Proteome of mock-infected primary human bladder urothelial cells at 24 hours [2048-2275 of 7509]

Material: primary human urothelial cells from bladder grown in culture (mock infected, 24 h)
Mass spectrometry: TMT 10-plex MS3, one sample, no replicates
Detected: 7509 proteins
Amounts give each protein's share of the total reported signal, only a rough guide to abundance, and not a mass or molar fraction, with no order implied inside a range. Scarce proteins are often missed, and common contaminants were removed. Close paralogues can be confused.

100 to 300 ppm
AARSD1, Alanyl-tRNA editing protein Aarsd1
ACAD11, Acyl-CoA dehydrogenase family member 11
ACTR3B, Actin-related protein 3B
ADA, Adenosine deaminase
ADRM1, Proteasomal ubiquitin receptor ADRM1
AGK, Acylglycerol kinase, mitochondrial
AGR2, Anterior gradient protein 2 homolog
AKAP1, A-kinase anchor protein 1, mitochondrial
AKAP17A, A-kinase anchor protein 17A
AKR1C1, Aldo-keto reductase family 1 member C1
ANAPC4, Anaphase-promoting complex subunit 4
ANO6, Anoctamin-6
AP1G2, AP-1 complex subunit gamma-like 2
AP4E1, AP-4 complex subunit epsilon-1
AQR, RNA helicase aquarius
ARF4, ADP-ribosylation factor 4
ARFIP1, Arfaptin-1
ARHGAP12, Rho GTPase-activating protein 12
ARHGAP18, Rho GTPase-activating protein 18
ARPC5L, Actin-related protein 2/3 complex subunit 5-like protein
ASMTL, Probable bifunctional dTTP/UTP pyrophosphatase/methyltransferase protein
ATP2C1, Calcium-transporting ATPase type 2C member 1
BAG5, BAG family molecular chaperone regulator 5
BMP1, Bone morphogenetic protein 1
BRIX1, Ribosome biogenesis protein BRX1 homolog
BSG, Basigin
CALCOCO2, Calcium-binding and coiled-coil domain-containing protein 2
CASP8, Caspase-8
CDKN2AIP, CDKN2A-interacting protein
CGN, Cingulin
CHMP7, Charged multivesicular body protein 7
CHTOP, Chromatin target of PRMT1 protein
CKB, Creatine kinase B-type
CLCA4, Calcium-activated chloride channel regulator 4
CORO7, Coronin-7
CREBBP, CREB-binding protein
CRKL, Crk-like protein
CRNKL1, Crooked neck-like protein 1
CSNK1D, Casein kinase I isoform delta
CWF19L1, CWF19-like protein 1
CYB5R2, NADH-cytochrome b5 reductase 2
CYC1, Cytochrome c1, heme protein, mitochondrial
DARS2, Aspartate--tRNA ligase, mitochondrial
DCAF13, DDB1- and CUL4-associated factor 13
DDB2, DNA damage-binding protein 2
DDX54, ATP-dependent RNA helicase DDX54
DDX56, Probable ATP-dependent RNA helicase DDX56
DENND4C, DENN domain-containing protein 4C
DMXL1, DmX-like protein 1
DNAAF10, Dynein axonemal assembly factor 10
DNAJA4, DnaJ homolog subfamily A member 4
DNAJC16, DnaJ homolog subfamily C member 16
DNAJC8, DnaJ homolog subfamily C member 8
DRG2, Developmentally-regulated GTP-binding protein 2
ECI1, Enoyl-CoA delta isomerase 1, mitochondrial
ECI2, Enoyl-CoA delta isomerase 2
EFNB2, Ephrin-B2
EIF2AK4, eIF-2-alpha kinase GCN2
EIF2D, Eukaryotic translation initiation factor 2D
ENDOD1, Endonuclease domain-containing 1 protein
ERCC3, General transcription and DNA repair factor IIH helicase/translocase subunit XPB
ETHE1, Persulfide dioxygenase ETHE1, mitochondrial
EXOC2, Exocyst complex component 2
FAF1, FAS-associated factor 1
FAM114A1, Protein NOXP20
FAM91A1, Protein FAM91A1
FLOT1, Flotillin-1
FNDC3B, Fibronectin type III domain-containing protein 3B
FYCO1, FYVE and coiled-coil domain-containing protein 1
GALNT3, Polypeptide N-acetylgalactosaminyltransferase 3
GAR1, H/ACA ribonucleoprotein complex subunit 1
GLS, Glutaminase kidney isoform, mitochondrial
GMDS, GDP-mannose 4,6 dehydratase
GNPDA1, Glucosamine-6-phosphate isomerase 1
GOLIM4, Golgi integral membrane protein 4
GPATCH1, G patch domain-containing protein 1
GSTM3, Glutathione S-transferase Mu 3
HERC4, Probable E3 ubiquitin-protein ligase HERC4
HIBCH, 3-hydroxyisobutyryl-CoA hydrolase, mitochondrial
HINT1, Adenosine 5'-monophosphoramidase HINT1
HLTF, Helicase-like transcription factor
HMGN1, Non-histone chromosomal protein HMG-14
HNRNPA0, Heterogeneous nuclear ribonucleoprotein A0
HNRNPLL, Heterogeneous nuclear ribonucleoprotein L-like
HOOK2, Protein Hook homolog 2
HPS3, BLOC-2 complex member HPS3
HSPA14, Heat shock 70 kDa protein 14
HTATIP2, Protein HTATIP2
ICA1, Islet cell autoantigen 1
IDI1, Isopentenyl-diphosphate Delta-isomerase 1
IGBP1, Immunoglobulin-binding protein 1
ILVBL, 2-hydroxyacyl-CoA lyase 2
IPO9, Importin-9
KANK1, KN motif and ankyrin repeat domain-containing protein 1
KIF14, Kinesin-like protein KIF14
LACTB2, Endoribonuclease LACTB2
LGALS8, Galectin-8
LIG1, DNA ligase 1
LSS, Lanosterol synthase
LYAR, Cell growth-regulating nucleolar protein
MACO1, Macoilin
MAP4K4, Mitogen-activated protein kinase kinase kinase kinase 4
MAPK14, Mitogen-activated protein kinase 14
MCCC2, Methylcrotonoyl-CoA carboxylase beta chain, mitochondrial
MESD, LRP chaperone MESD
MFN2, Mitofusin-2
MICAL2, [F-actin]-monooxygenase MICAL2
MLEC, Malectin
MLH1, DNA mismatch repair protein Mlh1
MOGS, Mannosyl-oligosaccharide glucosidase
MORC3, MORC family CW-type zinc finger protein 3
MPHOSPH10, U3 small nucleolar ribonucleoprotein protein MPP10
MROH1, Maestro heat-like repeat-containing protein family member 1
MRPS35, Small ribosomal subunit protein mS35
MRPS7, 28S ribosomal protein S7, mitochondrial
MSH2, DNA mismatch repair protein Msh2
MST1R, Macrophage-stimulating protein receptor
MTM1, Myotubularin
MVK, Mevalonate kinase
MYL3, Myosin light chain 3
MYL6B, Myosin light chain 6B
MYOF, Myoferlin
NAPA, Alpha-soluble NSF attachment protein
NCLN, BOS complex subunit NCLN
NDUFB7, NADH dehydrogenase [ubiquinone] 1 beta subcomplex subunit 7
NELFA, Negative elongation factor A
NKRF, NF-kappa-B-repressing factor
NLN, Neurolysin, mitochondrial
NOC2L, Nucleolar complex protein 2 homolog
NOL10, Nucleolar protein 10
NSRP1, Nuclear speckle splicing regulatory protein 1
NVL, Nuclear valosin-containing protein-like
NXF1, Nuclear RNA export factor 1
NXN, Nucleoredoxin
PAF1, RNA polymerase II-associated factor 1 homolog
PCCA, Propionyl-CoA carboxylase alpha chain, mitochondrial
PDK1, [Pyruvate dehydrogenase (acetyl-transferring)] kinase isozyme 1, mitochondrial
PEBP1, Phosphatidylethanolamine-binding protein 1
PFDN5, Prefoldin subunit 5
PGGT1B, Geranylgeranyl transferase type-1 subunit beta
PHLDB1, Pleckstrin homology-like domain family B member 1
PICALM, Phosphatidylinositol-binding clathrin assembly protein
PLCD1, 1-phosphatidylinositol 4,5-bisphosphate phosphodiesterase delta-1
PLCG1, 1-phosphatidylinositol 4,5-bisphosphate phosphodiesterase gamma-1
PMM2, Phosphomannomutase 2
POLR1G, DNA-directed RNA polymerase I subunit RPA34
PREPL, Prolyl endopeptidase-like
PRKAR1A, cAMP-dependent protein kinase type I-alpha regulatory subunit
PRPF18, Pre-mRNA-splicing factor 18
PSCA, Prostate stem cell antigen
PSMB6, Proteasome subunit beta type-6
PSMD13, 26S proteasome non-ATPase regulatory subunit 13
PSMD9, 26S proteasome non-ATPase regulatory subunit 9
PSME4, Proteasome activator complex subunit 4
PSMG1, Proteasome assembly chaperone 1
PTGES2, Prostaglandin E synthase 2
PTGFRN, Prostaglandin F2 receptor negative regulator
PWP1, Periodic tryptophan protein 1 homolog
RBM17, Splicing factor 45
RBSN, Rabenosyn-5
RELA, Transcription factor p65
RFC1, Replication factor C subunit 1
RIOK3, Serine/threonine-protein kinase RIO3
RNMT, mRNA cap guanine-N(7) methyltransferase
RP2, Protein XRP2
RPL36A, 60S ribosomal protein L36a
RPRD2, Regulation of nuclear pre-mRNA domain-containing protein 2
RPS15, 40S ribosomal protein S15
SCAF4, SR-related and CTD-associated factor 4
SCPEP1, Retinoid-inducible serine carboxypeptidase
SEPTIN8, Septin-8
SETD3, Actin-histidine N-methyltransferase
SH3BGRL3, SH3 domain-binding glutamic acid-rich-like protein 3
SH3GLB1, Endophilin-B1
SH3GLB2, Endophilin-B2
SHTN1, Shootin-1
SLC20A2, Sodium-dependent phosphate transporter 2
SNAP29, Synaptosomal-associated protein 29
SNX2, Sorting nexin-2
SNX33, Sorting nexin-33
SOD1, Superoxide dismutase [Cu-Zn]
SP100, Nuclear autoantigen Sp-100
SPART, Spartin
SPEN, Msx2-interacting protein
SPR, Sepiapterin reductase
SRGAP1, SLIT-ROBO Rho GTPase-activating protein 1
SRSF3, Serine/arginine-rich splicing factor 3
SRSF9, Serine/arginine-rich splicing factor 9
ST14, Suppressor of tumorigenicity 14 protein
STAM2, Signal transducing adapter molecule 2
STK38, Serine/threonine-protein kinase 38
STRN4, Striatin-4
STX7, Syntaxin-7
SUGP1, SURP and G-patch domain-containing protein 1
TAX1BP1, Tax1-binding protein 1
THOC3, THO complex subunit 3
THUMPD3, tRNA (guanine(6)-N(2))-methyltransferase THUMP3
TIGAR, Fructose-2,6-bisphosphatase TIGAR
TMEM263, Transmembrane protein 263
TMPO, Lamina-associated polypeptide 2, isoform alpha
TMX1, Thioredoxin-related transmembrane protein 1
TNPO3, Transportin-3
TNRC6A, Trinucleotide repeat-containing gene 6A protein
TPMT, Thiopurine S-methyltransferase
TRAFD1, TRAF-type zinc finger domain-containing protein 1
TRAPPC11, Trafficking protein particle complex subunit 11
TRMT10A, tRNA methyltransferase 10 homolog A
TRMT1L, tRNA (guanine(27)-N(2))-dimethyltransferase
TSPAN31, Tetraspanin-31
TTC27, Tetratricopeptide repeat protein 27
TUBGCP2, Gamma-tubulin complex component 2
TYMP, Thymidine phosphorylase
U2AF2, Splicing factor U2AF 65 kDa subunit
UBA3, NEDD8-activating enzyme E1 catalytic subunit
UBE2M, NEDD8-conjugating enzyme Ubc12
UBLCP1, Ubiquitin-like domain-containing CTD phosphatase 1
UQCRC2, Cytochrome b-c1 complex subunit 2, mitochondrial
UROD, Uroporphyrinogen decarboxylase
USP39, Ubiquitin carboxyl-terminal hydrolase 39
UTP6, U3 small nucleolar RNA-associated protein 6 homolog
VAMP8, Vesicle-associated membrane protein 8
VPS45, Vacuolar protein sorting-associated protein 45
WASH2P, WAS protein family homolog 2
WDR11, WD repeat-containing protein 11
WDR18, WD repeat-containing protein 18
ZC3H7A, Zinc finger CCCH domain-containing protein 7A
ZFYVE19, Abscission/NoCut checkpoint regulator
ZRANB2, Zinc finger Ran-binding domain-containing protein 2